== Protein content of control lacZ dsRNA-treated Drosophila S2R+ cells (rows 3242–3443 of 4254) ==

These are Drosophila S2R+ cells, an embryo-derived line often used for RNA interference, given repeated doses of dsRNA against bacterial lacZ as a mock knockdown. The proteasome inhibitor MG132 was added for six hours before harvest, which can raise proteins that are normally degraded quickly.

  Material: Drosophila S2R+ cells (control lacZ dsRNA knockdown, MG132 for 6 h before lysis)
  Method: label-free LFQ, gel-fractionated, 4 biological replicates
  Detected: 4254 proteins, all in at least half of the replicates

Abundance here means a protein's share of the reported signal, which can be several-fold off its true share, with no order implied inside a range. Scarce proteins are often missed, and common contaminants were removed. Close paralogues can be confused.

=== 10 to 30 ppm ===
Adck1 (AarF domain-containing kinase 1); AIF (Putative apoptosis-inducing factor 1, mitochondrial); ArgRS-m (Probable arginine--tRNA ligase, mitochondrial); Arp8 (Actin-related protein 8); asl (Asterless); Ate1 (Arginyl-tRNA--protein transferase 1); ATP7 (ATP7, isoform B); aub (Protein aubergine); BcDNA.GH02384 (BcDNA.GH02384); BEAF-32 (Boundary element associated factor); beag (Beag); Bem46 (Bem46); BEST:LD30049 (CG5704, isoform A); betaTub85D (Tubulin beta-2 chain); Bin1 (Histone deacetylase complex subunit SAP18); Blm (RecQ-like DNA helicase Blm); BP1006 (Adenosine 5'-monophosphoramidase HINT3); BuGZ (Bub3 interacting GLEBS and zinc finger domain protein, isoform A); cg (Combgap, isoform F); CG10336 (Protein TIPIN homolog); CG11050 (5'-deoxynucleotidase HDDC2); CG11164 (Ribonuclease H2 subunit B); CG12010 (AAA+ ATPase domain-containing protein); CG13667 (NADPH-dependent diflavin oxidoreductase 1); CG14100 (rRNA methyltransferase 3, mitochondrial); CG14512 (UDP-N-acetylglucosamine transferase subunit ALG13); CG15111-RB (Uncharacterized protein, isoform A).
CG16790 (U6 snRNA phosphodiesterase 1); CG17715 (Uncharacterized protein, isoform A); CG18661 (UPF0585 protein CG18661); CG2076 (CG2076, isoform A); CG3603 (CG3603, isoform A); CG4291-RA (CG4291, isoform A); CG43320 (HSPB1 associated protein 1); CG6293-RA (CG6293, isoform A); CG8034 (CG8034, isoform B); CG8134 (CG8134, isoform A); CG8176 (CG8176, isoform A); CG9304 (CG9304, isoform A); CG9586 (CG9586, isoform B); Cyp9f2 (Probable cytochrome P450 9f2); Deaf1 (Deformed epidermal autoregulatory factor 1); disp (Protein dispatched); Dmel\CG10927 (LD07624p); Dmel\CG12237 (LP01149p); Dmel\CG12868 (IP04230p); Dmel\CG14971 (FI19868p1); Dmel\CG15211 (RE01453p); Dmel\CG1671 (LD47550p); Dmel\CG16787 (FI07217p); Dmel\CG17168 (RE68879p); Dmel\CG2063 (LP07727p); Dmel\CG3071 (U3 small nucleolar RNA-associated protein 15 homolog); Dmel\CG4806 (LD27920p).
Dmel\CG8607 (Uncharacterized protein); dop (Drop out, isoform A); dyn-p25 (Dynactin 5, p25 subunit); ear (ENL/AF9-related, isoform A); Flacc (Fl(2)d-associated complex component); FucT6 (Alpha-(1,6)-fucosyltransferase); gas (carboxylesterase); Gorab (RAB6-interacting golgin); Gos28 (Golgi SNAP receptor complex member 1); GstZ1 (Probable maleylacetoacetate isomerase 1); HDAC6 (Histone deacetylase 6, isoform F); Hen1 (Small RNA 2'-O-methyltransferase); l(3)neo18 (NADH dehydrogenase (Ubiquinone) SGDH subunit, isoform A); l(3)neo7 (U6 snRNA-associated Sm-like protein LSm8); lolal (Longitudinals lacking protein-like); MAN1 (Inner nuclear membrane protein Man1); Med (Mothers against decapentaplegic homolog); Mettl2 (tRNA N(3)-methylcytidine methyltransferase Mettl2); Mgat1 (Alpha1,3-mannose beta1,2-N-acetylglucosaminyltransferase 1); mIF3 (IP07950p); mldr (Mitochondrial ribonuclease P catalytic subunit); Mocs2B (Molybdopterin synthase catalytic subunit); Mon1 (Vacuolar fusion protein MON1 homolog); moody (Moody, isoform C); morgue (E2 ubiquitin-conjugating enzyme); Mpv17 (Mitochondrial inner membrane protein Mpv17); mri (AT10158p).
mrn (Marionette); mRpS17 (Mitochondrial ribosomal protein S17); mRpS5 (Mitochondrial ribosomal protein S5, isoform A); mtm (phosphatidylinositol-3,5-bisphosphate 3-phosphatase); mtTFB1 (Dimethyladenosine transferase 1, mitochondrial); mtTFB2 (Dimethyladenosine transferase 2, mitochondrial); Nak (Numb-associated kinase, isoform C); NdufAF4 (NADH dehydrogenase [ubiquinone] 1 alpha subcomplex assembly factor 4); Nelf-E (Negative elongation factor E); nmd (GH08677p); Nxt1 (NTF2-related export protein); ocm (Over compensating males, isoform A); Pde8 (High affinity cAMP-specific and IBMX-insensitive 3',5'-cyclic phosphodiesterase 8); Pdp (GM14286p); Pgant5 (Polypeptide N-acetylgalactosaminyltransferase 5); PTPMT1 (Phosphatidylglycerophosphatase and protein-tyrosine phosphatase 1); Pyroxd1 (Pyridine nucleotide-disulfide oxidoreductase domain-containing protein 1); REPTOR-BP (REPTOR-binding partner); RhoGAP71E (Rho GTPase activating protein at 71E, isoform E); Rich (Guanine nucleotide exchange factor subunit Rich); RN-tre (Related to the N terminus of tre oncogene, isoform B); RpS19b (Small ribosomal subunit protein eS19B); Sap130 (Sin3A-associated protein 130, isoform F); schlank (LD18904p); Sdhaf3 (Succinate dehydrogenase assembly factor 3, mitochondrial); Sema1b (MIP07328p); Set2 (Histone-lysine N-methyltransferase Set2).
Sgf29 (SAGA-associated factor 29kDa); Ski8 (Uncharacterized protein); Slu7 (Pre-mRNA-splicing factor Slu7); Snap24 (Synaptosomal-associated protein); Snup (Snurportin-1); spartin (Protein spartin); spas (Spastin); spn-A (DNA repair protein Rad51 homolog); sun (Protein stunted); ubl (Ubiquitin-like protein 5); Vti1b (FI17308p1); wde (BcDNA.LD26050); WDR79 (Telomerase Cajal body protein 1 homolog); Zcchc7 (Zinc finger CCHC domain-containing protein 7).

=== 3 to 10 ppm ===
Acbp7 (LD25952p); Ak3 (GTP:AMP phosphotransferase, mitochondrial); anon-WO0140519.201 (LD40944p); Apc (APC-like, isoform C); CG10139 (Uncharacterized protein, isoform B); CG10220 (RH47216p); CG10237-RC (Uncharacterized protein, isoform A); CG10628 (GTP-binding protein 10 homolog); CG1847 (CG1847, isoform A); CG2224-RA (CG2224, isoform A); CG2875-RB (CG2875, isoform A); CG30069 (SAXO downstream of blistered); CG30474 (FI04612p); CG32708 (Activator of basal transcription 1); CG33926 (Uncharacterized protein, isoform A); CG3527 (Ribosomal RNA small subunit methyltransferase NEP1); CG3680-RA (HP1 and insulator partner protein 1, isoform D); CG4564 (Uncharacterized protein, isoform I); CG4593-RA (CG4593, isoform A); CG4887-RA (CG4887, isoform A); CG5995 (LD37276p); CG9332 (Glyoxylate reductase/hydroxypyruvate reductase).
CG9775 (CG9775, isoform A); cm (Carmine, isoform A); conu (Rho GTPase-activating protein conundrum); Coq4 (Ubiquinone biosynthesis protein COQ4 homolog, mitochondrial); CT35580 (LD10349p); Dgkepsilon (Diacylglycerol kinase); dgt4 (Augmin complex subunit dgt4); Dmel\CG10195 (RE56218p); Dmel\CG12106 (COMM domain-containing protein 3); Dmel\CG17327 (peptidyl-tRNA hydrolase); Dmel\CG3061 (RH07106p); Dmel\CG31251 (Nuclear migration protein nudC); Dmel\CG31637 (LD35051p); Dmel\CG32278 (GH26392p); Dmel\CG4611 (RE45108p); Dmel\CG7565 (FI19480p1); Dmel\CG8187 (LD35843p); E(z) (Histone-lysine N-methyltransferase E(z)); emei (Emei); Grip128 (Gamma-tubulin complex component); gwl (Greatwall, isoform B); HERC2 (Probable E3 ubiquitin-protein ligase HERC2).
kappaB-Ras (NF-kappa-B inhibitor-interacting Ras-like protein); l(3)04053 (Lethal (3) 04053); Lamtor1 (Ragulator complex protein LAMTOR1); Lar (Tyrosine-protein phosphatase Lar); LD45253 (GEO11246p1); Magi (LD27118p); MED28 (Mediator of RNA polymerase II transcription subunit 28); MFS15 (Major facilitator superfamily transporter 15, isoform B); mIF2 (FI21480p1); mr (Anaphase-promoting complex subunit 2); mRpL40 (Mitochondrial ribosomal protein L40); mRpS2 (Mitochondrial ribosomal protein S2); mRpS31 (Mitochondrial ribosomal protein S31); mRpS9 (Mitochondrial ribosomal protein S9); Naa30A (N-alpha-acetyltransferase 30A); papi (Tudor and KH domain-containing protein homolog); Pex16 (Peroxisomal membrane protein PEX16); Pgant1 (Polypeptide N-acetylgalactosaminyltransferase 1); pita (Zinc finger protein pita); PNUTS (PNUTS, isoform A); Polr2J (DNA-directed RNA polymerase II subunit RPB11); Ppil4 (Peptidyl-prolyl cis-trans isomerase).
ptip (PAX transcription activation domain interacting protein); RecQ5 (DNA helicase RECQE); Rlip (RalA-binding protein 1); RpL36A (IP17351p); Sap-r (Saposin-related, isoform B); shn (Schnurri, isoform A); Sr-CI (SR-CI); Src64B (Tyrosine-protein kinase Src64B); Tom20 (LD34461p); tub (Protein Tube); Uaf1 (WD repeat-containing protein 48 homolog); Vps11 (Vacuolar protein sorting-associated protein 11 homolog); wapl (Protein wings apart-like); Zmynd8 (MYND-type zinc finger-containing chromatin reader Zmynd8).